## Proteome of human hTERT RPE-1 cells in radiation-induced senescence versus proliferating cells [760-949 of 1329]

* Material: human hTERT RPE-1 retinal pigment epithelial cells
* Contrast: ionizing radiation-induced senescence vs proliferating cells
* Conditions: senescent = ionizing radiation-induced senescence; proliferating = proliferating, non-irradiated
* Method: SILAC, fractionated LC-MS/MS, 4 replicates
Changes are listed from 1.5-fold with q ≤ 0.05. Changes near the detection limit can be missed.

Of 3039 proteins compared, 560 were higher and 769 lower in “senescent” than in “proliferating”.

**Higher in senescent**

| gene | accession | description | fold change | same direction in |
| --- | --- | --- | --- | --- |
| ALAD | P13716 | Delta-aminolevulinic acid dehydratase | 1.7x | 3/3 |
| LRPAP1 | P30533 | Alpha-2-macroglobulin receptor-associated protein | 1.7x | 4/4 |
| VPS33B | Q9H267 | Vacuolar protein sorting-associated protein 33B | 1.7x | 3/3 |
| PREPL | Q4J6C6 | Prolyl endopeptidase-like | 1.7x | 4/4 |
| NFKB2 | Q00653 | Nuclear factor NF-kappa-B p100 subunit | 1.7x | 4/4 |
| SURF4 | O15260 | Surfeit locus protein 4 | 1.7x | 3/3 |
| APP | P05067 | Amyloid-beta precursor protein | 1.7x | 4/4 |
| ETFDH | Q16134 | Electron transfer flavoprotein-ubiquinone oxidoreductase, mitochondrial | 1.7x | 3/3 |
| NMT2 | O60551 | Glycylpeptide N-tetradecanoyltransferase 2 | 1.7x | 3/3 |
| MYL12B | O14950 | Myosin regulatory light chain 12B | 1.7x | 4/4 |
| DDT/DDTL | P30046 | D-dopachrome decarboxylase | 1.7x | 4/4 |
| SCP2 | P22307 | Sterol carrier protein 2 | 1.7x | 4/4 |
| GLTP | Q9NZD2 | Glycolipid transfer protein | 1.7x | 2/2 |
| APMAP | Q9HDC9 | Adipocyte plasma membrane-associated protein | 1.7x | 4/4 |
| MIA2 | Q96PC5 | Melanoma inhibitory activity protein 2 | 1.7x | 4/4 |
| PPIB | P23284 | Peptidyl-prolyl cis-trans isomerase B | 1.7x | 4/4 |
| ERP44 | Q9BS26 | Endoplasmic reticulum resident protein 44 | 1.7x | 4/4 |
| ETFB | P38117 | Electron transfer flavoprotein subunit beta | 1.7x | 4/4 |
| TBC1D13 | Q9NVG8 | TBC1 domain family member 13 | 1.7x | 4/4 |
| GPC1 | P35052 | Glypican-1 | 1.7x | 2/2 |
| HADHB | P55084 | Trifunctional enzyme subunit beta, mitochondrial | 1.7x | 4/4 |
| NRBP1 | Q9UHY1 | Nuclear receptor-binding protein | 1.7x | 4/4 |
| COG6 | Q9Y2V7 | Conserved oligomeric Golgi complex subunit 6 | 1.7x | 3/3 |
| PKM | P14618 | Pyruvate kinase PKM | 1.7x | 4/4 |
| MAPK3 | P27361 | Mitogen-activated protein kinase 3 | 1.7x | 2/2 |
| TXNDC17 | Q9BRA2 | Thioredoxin domain-containing protein 17 | 1.7x | 2/2 |
| GBE1 | Q04446 | 1,4-alpha-glucan-branching enzyme | 1.7x | 4/4 |
| RER1 | O15258 | Protein RER1 | 1.7x | 3/3 |
| CYBRD1 | Q53TN4 | Plasma membrane ascorbate-dependent reductase CYBRD1 | 1.7x | 2/2 |
| MAP1S | Q66K74 | Microtubule-associated protein 1S | 1.7x | 4/4 |
| CCDC9B | Q6ZUT6 | Coiled-coil domain-containing protein 9B | 1.7x | 4/4 |
| REXO2 | Q9Y3B8 | Oligoribonuclease, mitochondrial | 1.6x | 3/3 |
| ACBD3 | Q9H3P7 | Golgi resident protein GCP60 | 1.6x | 4/4 |
| FHL2 | Q14192 | Four and a half LIM domains protein 2 | 1.6x | 4/4 |
| BAG3 | O95817 | BAG family molecular chaperone regulator 3 | 1.6x | 4/4 |
| AP1B1 | Q10567 | AP-1 complex subunit beta-1 | 1.6x | 4/4 |
| PLAU | P00749 | Urokinase-type plasminogen activator | 1.6x | 3/3 |
| SOD1 | P00441 | Superoxide dismutase [Cu-Zn] | 1.6x | 4/4 |
| VPS13C | Q709C8 | Intermembrane lipid transfer protein VPS13C | 1.6x | 4/4 |
| AP2A1 | O95782 | AP-2 complex subunit alpha-1 | 1.6x | 4/4 |
| GCC2 | Q8IWJ2 | GRIP and coiled-coil domain-containing protein 2 | 1.6x | 4/4 |
| FKBP11 | Q9NYL4 | Peptidyl-prolyl cis-trans isomerase FKBP11 | 1.6x | 3/3 |
| GNPTG | Q9UJJ9 | N-acetylglucosamine-1-phosphotransferase subunit gamma | 1.6x | 2/2 |
| ABHD12 | Q8N2K0 | Lysophosphatidylserine lipase ABHD12 | 1.6x | 4/4 |
| ERGIC2 | Q96RQ1 | Endoplasmic reticulum-Golgi intermediate compartment protein 2 | 1.6x | 4/4 |
| KIAA0319L | Q8IZA0 | Dyslexia-associated protein KIAA0319-like protein | 1.6x | 4/4 |
| NPEPPS | P55786 | Puromycin-sensitive aminopeptidase | 1.6x | 4/4 |
| NIPSNAP3A | Q9UFN0 | Protein NipSnap homolog 3A | 1.6x | 3/3 |
| TAP1 | Q03518 | Antigen peptide transporter 1 | 1.6x | 4/4 |
| CAPN1 | P07384 | Calpain-1 catalytic subunit | 1.6x | 4/4 |
| TTN | Q8WZ42 | Titin | 1.6x | 3/3 |
| SLC35E1 | Q96K37 | Solute carrier family 35 member E1 | 1.6x | 4/4 |
| PRKAR2A | P13861 | cAMP-dependent protein kinase type II-alpha regulatory subunit | 1.6x | 4/4 |
| SLC38A10 | Q9HBR0 | Solute carrier family 38 member 10 | 1.6x | 4/4 |
| CDC37 | Q16543 | Hsp90 co-chaperone Cdc37 | 1.6x | 4/4 |
| ZYX | Q15942 | Zyxin | 1.6x | 4/4 |
| PEBP1 | P30086 | Phosphatidylethanolamine-binding protein 1 | 1.6x | 4/4 |
| ATP6V1H | Q9UI12 | V-type proton ATPase subunit H | 1.6x | 4/4 |
| FBXL18 | Q96ME1 | F-box/LRR-repeat protein 18 | 1.6x | 4/4 |
| VAT1 | Q99536 | Synaptic vesicle membrane protein VAT-1 homolog | 1.6x | 4/4 |
| ATP6V1B2 | P21281 | V-type proton ATPase subunit B, brain isoform | 1.6x | 4/4 |
| BCL2L13 | Q9BXK5 | Bcl-2-like protein 13 | 1.6x | 4/4 |
| REEP3 | Q6NUK4 | Receptor expression-enhancing protein 3 | 1.6x | 4/4 |
| SMURF2 | Q9HAU4 | E3 ubiquitin-protein ligase SMURF2 | 1.6x | 4/4 |
| LAMB2 | P55268 | Laminin subunit beta-2 | 1.6x | 4/4 |
| DLG1 | Q12959 | Disks large homolog 1 | 1.6x | 4/4 |
| STAT2 | P52630 | Signal transducer and activator of transcription 2 | 1.6x | 4/4 |
| TICAM2/TMED7 | Q86XR7 | TIR domain-containing adapter molecule 2 | 1.6x | 4/4 |
| GMPPA | Q96IJ6 | Mannose-1-phosphate guanylyltransferase regulatory subunit alpha | 1.6x | 3/3 |
| NEK7 | Q8TDX7 | Serine/threonine-protein kinase Nek7 | 1.6x | 4/4 |
| HSD17B4 | P51659 | Peroxisomal multifunctional enzyme type 2 | 1.6x | 4/4 |
| SCARB2 | Q14108 | Lysosome membrane protein 2 | 1.6x | 4/4 |
| DCTN3 | O75935 | Dynactin subunit 3 | 1.6x | 2/2 |
| SSH1 | Q8WYL5 | Protein phosphatase Slingshot homolog 1 | 1.6x | 4/4 |
| MYOF | Q9NZM1 | Myoferlin | 1.6x | 4/4 |
| RELCH | Q9P260 | RAB11-binding protein RELCH | 1.6x | 4/4 |
| NUDT4/NUDT11/NUDT10 | Q9NZJ9 | Diphosphoinositol polyphosphate phosphohydrolase 2 | 1.6x | 3/3 |
| MTPN | P58546 | Myotrophin | 1.6x | 3/3 |
| IDI1/IDI2 | Q13907 | Isopentenyl-diphosphate Delta-isomerase 1 | 1.6x | 2/2 |
| P3H1 | Q32P28 | Prolyl 3-hydroxylase 1 | 1.6x | 2/2 |
| PEPD | P12955 | Xaa-Pro dipeptidase | 1.6x | 4/4 |
| DCTN6 | O00399 | Dynactin subunit 6 | 1.6x | 2/2 |
| GMPR2 | Q9P2T1 | GMP reductase 2 | 1.6x | 3/3 |
| VPS8 | Q8N3P4 | Vacuolar protein sorting-associated protein 8 homolog | 1.6x | 2/2 |
| LMAN2 | Q12907 | Vesicular integral-membrane protein VIP36 | 1.6x | 4/4 |
| KLC4 | Q9NSK0 | Kinesin light chain 4 | 1.6x | 4/4 |
| KIF3A | Q9Y496 | Kinesin-like protein KIF3A | 1.6x | 3/3 |
| LUZP1 | Q86V48 | Leucine zipper protein 1 | 1.6x | 4/4 |
| NAXE | Q8NCW5 | NAD(P)H-hydrate epimerase | 1.6x | 4/4 |
| CCND1 | P24385 | G1/S-specific cyclin-D1 | 1.6x | 4/4 |
| FGF2 | P09038 | Fibroblast growth factor 2 | 1.6x | 2/2 |
| NF1 | P21359 | Neurofibromin | 1.6x | 2/2 |
| EXTL2 | Q9UBQ6 | Exostosin-like 2 | 1.6x | 2/2 |
| DDAH1 | O94760 | N(G),N(G)-dimethylarginine dimethylaminohydrolase 1 | 1.6x | 4/4 |
| ASAP1 | Q9ULH1 | Arf-GAP with SH3 domain, ANK repeat and PH domain-containing protein 1 | 1.6x | 2/2 |

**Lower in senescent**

| gene | accession | name | fold change | same direction in |
| --- | --- | --- | --- | --- |
| SRSF10 | O75494 | Serine/arginine-rich splicing factor 10 | 2x | 4/4 |
| HMBS | P08397 | Porphobilinogen deaminase | 2x | 4/4 |
| HSPD1 | P10809 | 60 kDa heat shock protein, mitochondrial | 2x | 4/4 |
| GNL3 | Q9BVP2 | Guanine nucleotide-binding protein-like 3 | 2x | 4/4 |
| MATR3 | P43243 | Matrin-3 | 2x | 4/4 |
| MPHOSPH10 | O00566 | U3 small nucleolar ribonucleoprotein protein MPP10 | 2x | 3/3 |
| TXLNG | Q9NUQ3 | Gamma-taxilin | 2x | 2/2 |
| QKI | Q96PU8 | KH domain-containing RNA-binding protein QKI | 2x | 2/2 |
| DDX42 | Q86XP3 | ATP-dependent RNA helicase DDX42 | 2x | 4/4 |
| MRPS18B | Q9Y676 | Small ribosomal subunit protein mS40 | 2x | 2/2 |
| PRPF38A | Q8NAV1 | Pre-mRNA-splicing factor 38A | 2x | 2/2 |
| YTHDF2 | Q9Y5A9 | YTH domain-containing family protein 2 | 2x | 4/4 |
| TRAP1 | Q12931 | Heat shock protein 75 kDa, mitochondrial | 2x | 4/4 |
| WDR12 | Q9GZL7 | Ribosome biogenesis protein WDR12 | 2x | 4/4 |
| SEPTIN10 | Q9P0V9 | Septin-10 | 2x | 2/2 |
| PNN | Q9H307 | Pinin | 2x | 4/4 |
| UBA2 | Q9UBT2 | SUMO-activating enzyme subunit 2 | 2x | 4/4 |
| FUBP1 | Q96AE4 | Far upstream element-binding protein 1 | 2x | 3/3 |
| RBM10 | P98175 | RNA-binding protein 10 | 2x | 3/3 |
| RANBP2 | P49792 | E3 SUMO-protein ligase RanBP2 | 2x | 4/4 |
| RSL1D1 | O76021 | Ribosomal L1 domain-containing protein 1 | 2x | 4/4 |
| GEMIN4 | P57678 | Gem-associated protein 4 | 2x | 4/4 |
| SUPT4H1 | P63272 | Transcription elongation factor SPT4 | 2x | 3/3 |
| PLRG1 | O43660 | Pleiotropic regulator 1 | 2x | 3/3 |
| JAK2 | O60674 | Tyrosine-protein kinase JAK2 | 2x | 3/3 |
| PSAT1 | Q9Y617 | Phosphoserine aminotransferase | 2x | 4/4 |
| ITPR3 | Q14573 | Inositol 1,4,5-trisphosphate-gated calcium channel ITPR3 | 2x | 4/4 |
| PSMG2 | Q969U7 | Proteasome assembly chaperone 2 | 2x | 4/4 |
| HNRNPA2B1 | P22626 | Heterogeneous nuclear ribonucleoproteins A2/B1 | 2x | 4/4 |
| DDX39B | Q13838 | Spliceosome RNA helicase DDX39B | 2x | 4/4 |
| MRPL12/SLC25A10 | P52815 | Large ribosomal subunit protein bL12m | 2x | 2/2 |
| EIF5 | P55010 | Eukaryotic translation initiation factor 5 | 2x | 4/4 |
| LSM14B | Q9BX40 | Protein LSM14 homolog B | 2x | 2/2 |
| YRDC | Q86U90 | Threonylcarbamoyl-AMP synthase | 2x | 4/4 |
| EFTUD2 | Q15029 | 116 kDa U5 small nuclear ribonucleoprotein component | 2x | 4/4 |
| SF3B6 | Q9Y3B4 | Splicing factor 3B subunit 6 | 2x | 4/4 |
| EIF1 | P41567 | Eukaryotic translation initiation factor 1 | 2x | 4/4 |
| ARHGEF2 | Q92974 | Rho guanine nucleotide exchange factor 2 | 2x | 4/4 |
| U2AF1 | Q01081 | Splicing factor U2AF 35 kDa subunit | 2x | 4/4 |
| NOL6 | Q9H6R4 | Nucleolar protein 6 | 2x | 4/4 |
| PHF5A | Q7RTV0 | PHD finger-like domain-containing protein 5A | 2x | 2/2 |
| RBM25 | P49756 | RNA-binding protein 25 | 2x | 4/4 |
| SNRPB/SNRPN | P14678 | Small nuclear ribonucleoprotein-associated proteins B and B' | 2x | 2/2 |
| DNAJA1 | P31689 | DnaJ homolog subfamily A member 1 | 2x | 4/4 |
| TPR | P12270 | Nucleoprotein TPR | 2x | 4/4 |
| TOR4A | Q9NXH8 | Torsin-4A | 1.9x | 4/4 |
| ATAD3A | Q9NVI7 | ATPase family AAA domain-containing protein 3A | 1.9x | 4/4 |
| GTF2F1 | P35269 | General transcription factor IIF subunit 1 | 1.9x | 3/3 |
| DDX23 | Q9BUQ8 | Probable ATP-dependent RNA helicase DDX23 | 1.9x | 4/4 |
| TRIP12 | Q14669 | E3 ubiquitin-protein ligase TRIP12 | 1.9x | 4/4 |
| NUP93 | Q8N1F7 | Nuclear pore complex protein Nup93 | 1.9x | 4/4 |
| CLUH | O75153 | Clustered mitochondria protein homolog | 1.9x | 4/4 |
| PRKDC | P78527 | DNA-dependent protein kinase catalytic subunit | 1.9x | 4/4 |
| NAV1 | Q8NEY1 | Neuron navigator 1 | 1.9x | 3/3 |
| U2AF2 | P26368 | Splicing factor U2AF 65 kDa subunit | 1.9x | 4/4 |
| DNAJC7 | Q99615 | DnaJ homolog subfamily C member 7 | 1.9x | 4/4 |
| HDAC1 | Q13547 | Histone deacetylase 1 | 1.9x | 4/4 |
| TNPO3 | Q9Y5L0 | Transportin-3 | 1.9x | 4/4 |
| MET | P08581 | Hepatocyte growth factor receptor | 1.9x | 4/4 |
| AFG2A | Q8NB90 | ATPase family gene 2 protein homolog A | 1.9x | 3/3 |
| NPM1 | P06748 | Nucleophosmin | 1.9x | 4/4 |
| TOP2B | Q02880 | DNA topoisomerase 2-beta | 1.9x | 4/4 |
| CPSF1 | Q10570 | Cleavage and polyadenylation specificity factor subunit 1 | 1.9x | 4/4 |
| SAE1 | Q9UBE0 | SUMO-activating enzyme subunit 1 | 1.9x | 2/2 |
| FADS2 | O95864 | Acyl-CoA 6-desaturase | 1.9x | 2/2 |
| SAP18 | O00422 | Histone deacetylase complex subunit SAP18 | 1.9x | 3/3 |
| CAPRIN1 | Q14444 | Caprin-1 | 1.9x | 4/4 |
| SF3B1 | O75533 | Splicing factor 3B subunit 1 | 1.9x | 4/4 |
| PDCL3 | Q9H2J4 | Phosducin-like protein 3 | 1.9x | 4/4 |
| YBX1 | P67809 | Y-box-binding protein 1 | 1.9x | 4/4 |
| LSM8 | O95777 | U6 snRNA-associated Sm-like protein LSm8 | 1.9x | 3/3 |
| IMPDH2 | P12268 | Inosine-5'-monophosphate dehydrogenase 2 | 1.9x | 4/4 |
| GTF2F2 | P13984 | General transcription factor IIF subunit 2 | 1.9x | 4/4 |
| SNRNP70 | P08621 | U1 small nuclear ribonucleoprotein 70 kDa | 1.9x | 4/4 |
| PRMT3 | O60678 | Protein arginine N-methyltransferase 3 | 1.9x | 4/4 |
| SET | Q01105 | Protein SET | 1.9x | 4/4 |
| PRPF19 | Q9UMS4 | Pre-mRNA-processing factor 19 | 1.9x | 4/4 |
| MTHFD1L | Q6UB35 | Monofunctional C1-tetrahydrofolate synthase, mitochondrial | 1.9x | 4/4 |
| NUDCD2 | Q8WVJ2 | NudC domain-containing protein 2 | 1.9x | 4/4 |
| ZNF638 | Q14966 | Zinc finger protein 638 | 1.9x | 4/4 |
| SNRPD2 | P62316 | Small nuclear ribonucleoprotein Sm D2 | 1.9x | 3/3 |
| DNAJB12 | Q9NXW2 | DnaJ homolog subfamily B member 12 | 1.9x | 2/2 |
| POLR1G | O15446 | DNA-directed RNA polymerase I subunit RPA34 | 1.9x | 3/3 |
| DDX46 | Q7L014 | Probable ATP-dependent RNA helicase DDX46 | 1.9x | 4/4 |
| U2SURP | O15042 | U2 snRNP-associated SURP motif-containing protein | 1.9x | 4/4 |
| DDX20 | Q9UHI6 | Probable ATP-dependent RNA helicase DDX20 | 1.9x | 4/4 |
| TUBGCP2 | Q9BSJ2 | Gamma-tubulin complex component 2 | 1.9x | 4/4 |
| CBFB | Q13951 | Core-binding factor subunit beta | 1.9x | 4/4 |
| CSTF2 | P33240 | Cleavage stimulation factor subunit 2 | 1.9x | 4/4 |
| SUPT5H | O00267 | Transcription elongation factor SPT5 | 1.9x | 4/4 |
| SNRPD3 | P62318 | Small nuclear ribonucleoprotein Sm D3 | 1.9x | 2/2 |
| SF3B4 | Q15427 | Splicing factor 3B subunit 4 | 1.9x | 2/2 |
| PRPS2 | P11908 | Ribose-phosphate pyrophosphokinase 2 | 1.9x | 4/4 |
| CNBP | P62633 | CCHC-type zinc finger nucleic acid binding protein | 1.9x | 4/4 |
| MIPEP | Q99797 | Mitochondrial intermediate peptidase | 1.9x | 2/2 |